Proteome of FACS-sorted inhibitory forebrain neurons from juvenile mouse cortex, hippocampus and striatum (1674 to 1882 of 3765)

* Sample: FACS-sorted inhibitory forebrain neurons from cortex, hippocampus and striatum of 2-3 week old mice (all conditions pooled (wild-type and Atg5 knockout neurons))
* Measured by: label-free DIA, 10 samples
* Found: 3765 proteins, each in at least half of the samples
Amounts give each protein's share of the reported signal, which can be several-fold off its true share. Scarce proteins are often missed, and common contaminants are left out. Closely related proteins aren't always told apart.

Rank	Symbol	Accession	Amount (ppm)	Found in
1674	Nsdhl	Q9R1J0	48	10/10
1675	Ints5	Q8CHT3	47	9/10
1676	Vwa5a	Q99KC8	47	10/10
1677	Trim67	Q505D9	47	10/10
1678	Gtf2f2	Q8R0A0	47	10/10
1679	RTRAF	Q9CQE8	47	10/10
1680	Elmo1	Q8BPU7	47	8/10
1681	Arhgef7	Q9ES28	47	10/10
1682	Wdr37	Q8CBE3	47	10/10
1683	Clta	O08585	47	10/10
1684	Git1	Q68FF6	47	10/10
1685	Mvb12b	Q6KAU4	47	10/10
1686	Rras2	P62071	47	10/10
1687	Rbm27	Q5SFM8	47	9/10
1688	Stx1a	O35526	47	9/10
1689	Apip	Q9WVQ5	47	10/10
1690	Sv2a	Q9JIS5	47	9/10
1691	Supt6h	Q62383	47	10/10
1692	Letm1	Q9Z2I0	46	10/10
1693	Tst	P52196	46	9/10
1694	Ptpn23	Q6PB44	46	10/10
1695	Snap91	Q61548	46	10/10
1696	Dido1	Q8C9B9	46	10/10
1697	Arfgap2	Q99K28	46	10/10
1698	Septin2	P42208	46	10/10
1699	Eno2	P17183	46	7/10
1700	Ebp	P70245	46	9/10
1701	Polr2g	P62488	46	10/10
1702	Lrch2	Q3UMG5	46	10/10
1703	Cyb5a	P56395	46	9/10
1704	Gsdmd	Q9D8T2	46	9/10
1705	Parn	Q8VDG3	46	10/10
1706	Bdh1	Q80XN0	46	10/10
1707	Dnttip2	Q8R2M2	46	10/10
1708	Rfc4	Q99J62	46	10/10
1709	Nudcd2	Q9CQ48	46	10/10
1710	Bsg	P18572	46	10/10
1711	Luc7l	Q9CYI4	46	10/10
1712	Ipo5	Q8BKC5	46	10/10
1713	Alg10b	Q3UGP8	46	9/10
1714	Rpa2	Q62193	46	10/10
1715	Kif21b	Q9QXL1	46	10/10
1716	Slc12a5	Q91V14	46	10/10
1717	Dnajc3	Q91YW3	46	10/10
1718	Ptprs	B0V2N1	46	10/10
1719	Fyttd1	Q91Z49	46	10/10
1720	Ptgr3	Q8BGC4	46	10/10
1721	Twf2	Q9Z0P5	45	10/10
1722	Adk	P55264	45	7/10
1723	Stk38	Q91VJ4	45	10/10
1724	Tbcc	Q8VCN9	45	10/10
1725	Znf428	Q8C1M2	45	10/10
1726	Czib	Q8BHG2	45	10/10
1727	Stau1	Q9Z108	45	10/10
1728	RtcA	Q9D7H3	45	10/10
1729	Gls	D3Z7P3	45	10/10
1730	Vipas39	Q8BGQ1	45	10/10
1731	Picalm	Q7M6Y3	45	10/10
1732	Sfxn1	Q99JR1	45	10/10
1733	Exoc7	O35250	44	10/10
1734	Plxna2/Plxna4	P70207	44	10/10
1735	Ndufv2	Q9D6J6	44	10/10
1736	Fabp1	P12710	44	10/10
1737	Vps4a	Q8VEJ9	44	10/10
1738	Stt3b	Q3TDQ1	44	10/10
1739	Pepd	Q11136	44	10/10
1740	Hibadh	Q99L13	44	10/10
1741	Vbp1	P61759	44	10/10
1742	Dnajb11	Q99KV1	44	10/10
1743	Sfxn5	Q925N0	44	10/10
1744	Plpbp	Q9Z2Y8	44	10/10
1745	Csnk1a1	Q8BK63	44	10/10
1746	Atp6v1f	Q9D1K2	44	10/10
1747	Hpcal1	P62748	44	9/10
1748	Utp14a	Q640M1	44	10/10
1749	Trmt2a	Q8BNV1	44	10/10
1750	Gss	P51855	44	10/10
1751	Nol4l	Q6DIB4	44	10/10
1752	Ampd2	Q9DBT5	44	10/10
1753	Rdh11	Q9QYF1	44	9/10
1754	Scaf1	Q5U4C3	44	10/10
1755	Pcyt2	Q922E4	44	10/10
1756	Mtch1	Q791T5	44	10/10
1757	Nup107	Q8BH74	44	10/10
1758	Xrcc1	Q60596	44	10/10
1759	Pdxdc1	Q99K01	44	10/10
1760	Tpp2	Q64514	44	10/10
1761	Ehmt2	Q9Z148	43	10/10
1762	Rfx3	P48381	43	10/10
1763	Bnip1	Q6QD59	43	10/10
1764	Cdk6	Q64261	43	10/10
1765	Prkar2b	P31324	43	10/10
1766	Mrpl37	Q921S7	43	9/10
1767	Anapc5	Q8BTZ4	43	10/10
1768	Anxa7	Q07076	43	10/10
1769	Phip	Q8VDD9	43	10/10
1770	Rfc3	Q8R323	43	10/10
1771	Pgm2	Q7TSV4	43	10/10
1772	Mrpl45	Q9D0Q7	43	10/10
1773	Zmym2	Q9CU65	43	10/10
1774	Smarcc1	P97496	43	10/10
1775	Chtop	Q9CY57	43	9/10
1776	Pdcd4	Q61823	43	10/10
1777	Uchl5	Q9WUP7	43	10/10
1778	Dhx30	Q99PU8	42	10/10
1779	Nek7	Q9ES74	42	9/10
1780	Nans	Q99J77	42	10/10
1781	Rps5	P97461	42	9/10
1782	Pten	O08586	42	10/10
1783	Ikzf1	Q03267	42	8/10
1784	Ahsa2	Q8N9S3	42	10/10
1785	Acsl6	Q91WC3	42	10/10
1786	Kifc1	Q9QWT9	42	10/10
1787	Fkbp8	O35465	42	9/10
1788	Ube4b	Q9ES00	42	10/10
1789	Stoml2	Q99JB2	42	10/10
1790	Xpo7	Q9EPK7	42	10/10
1791	Eloa	Q8CB77	42	10/10
1792	Hspa13	Q8BM72	42	10/10
1793	Vps16	Q920Q4	42	10/10
1794	Nit2	Q9JHW2	42	10/10
1795	Dcakd	Q8BHC4	42	10/10
1796	Tfip11	Q9ERA6	42	10/10
1797	Sarm1	Q6PDS3	42	10/10
1798	Ggps1	Q9WTN0	42	9/10
1799	Engase	Q8BX80	42	10/10
1800	Crk	Q64010	42	10/10
1801	Nt5c2	Q3V1L4	42	10/10
1802	Acsl1	P41216	42	10/10
1803	Arrb2	Q91YI4	42	10/10
1804	Cwf19l1	Q8CI33	41	10/10
1805	Rbm5	Q91YE7	41	10/10
1806	Mccc1	Q99MR8	41	10/10
1807	Pacsin2	Q9WVE8	41	10/10
1808	Qrich1	Q3UA37	41	10/10
1809	Lig1	P37913	41	10/10
1810	Hpcal4	Q8BGZ1	41	10/10
1811	Itpa	Q9D892	41	10/10
1812	Dnajc2	P54103	41	10/10
1813	Bphl	Q8R164	41	9/10
1814	Wdr77	Q99J09	41	10/10
1815	Ensa	P60840	41	9/10
1816	Ccdc88a	Q5SNZ0	41	10/10
1817	Sh3pxd2b	A2AAY5	41	10/10
1818	Mrps23	Q8VE22	41	10/10
1819	Rlbp1	Q9Z275	41	10/10
1820	Frg1	P97376	41	10/10
1821	Morf4l1	P60762	41	10/10
1822	Snap25	P60879	41	8/10
1823	Itsn1	Q9Z0R4	41	10/10
1824	Psme3	P61290	41	10/10
1825	Ubxn7	Q6P5G6	41	10/10
1826	Snx1	Q9WV80	41	10/10
1827	Anapc4	Q91W96	40	10/10
1828	Dsp	E9Q557	40	10/10
1829	Wasf2	Q8BH43	40	8/10
1830	Cdk5	P49615	40	10/10
1831	Nae1	Q8VBW6	40	10/10
1832	Ank2	Q8C8R3	40	10/10
1833	Cracd	Q5PR69	40	10/10
1834	Rnf40	Q3U319	40	10/10
1835	Nckap1l	Q8K1X4	40	8/10
1836	Pitpnb	P53811	40	10/10
1837	Rbm22	Q8BHS3	40	10/10
1838	Fmr1	P35922	40	10/10
1839	Znf609	Q8BZ47	40	10/10
1840	Asap1	Q9QWY8	40	10/10
1841	Cpd	O89001	40	10/10
1842	Ndufb8	Q9D6J5	40	9/10
1843	Fdxr	Q61578	40	10/10
1844	Ints1	Q6P4S8	40	10/10
1845	Timm44	O35857	40	10/10
1846	Adss2	P46664	40	10/10
1847	Thumpd3	P97770	39	10/10
1848	Emc3	Q99KI3	39	10/10
1849	Arhgef12	Q8R4H2	39	10/10
1850	Osgep	Q8BWU5	39	10/10
1851	Itgam	P05555	39	9/10
1852	Cisd2	Q9CQB5	39	10/10
1853	Adsl	P54822	39	10/10
1854	RO60	O08848	39	10/10
1855	Psmb10	O35955	39	9/10
1856	Eif4g3	Q80XI3	39	10/10
1857	Ciao1	Q99KN2	39	10/10
1858	Rfc2	Q9WUK4	39	10/10
1859	Apbb1ip	Q8R5A3	39	10/10
1860	Eef1e1	Q9D1M4	39	10/10
1861	Cryz	P47199	39	9/10
1862	Arrb1	Q8BWG8	39	10/10
1863	Dus3l	Q91XI1	39	9/10
1864	Capza2	P47754	39	9/10
1865	Pold1	P52431	39	10/10
1866	Ppa2	Q91VM9	39	10/10
1867	Acbd3	Q8BMP6	39	10/10
1868	Ass1	P16460	39	10/10
1869	Larp1	Q6ZQ58	38	10/10
1870	Tubgcp2	Q921G8	38	10/10
1871	Srsf10	Q9R0U0	38	10/10
1872	Trim33	Q99PP7	38	10/10
1873	Mapre3	Q6PER3	38	10/10
1874	Nudcd1	Q6PIP5	38	10/10
1875	Polb	Q8K409	38	10/10
1876	Mki67	E9PVX6	38	10/10
1877	Gna11	P21278	38	10/10
1878	Vps45	P97390	38	10/10
1879	Gtf2b	P62915	38	9/10
1880	Abca9	Q8K449	38	8/10
1881	Hgs	Q99LI8	38	10/10
1882	Hpf1	Q8CFE2	38	10/10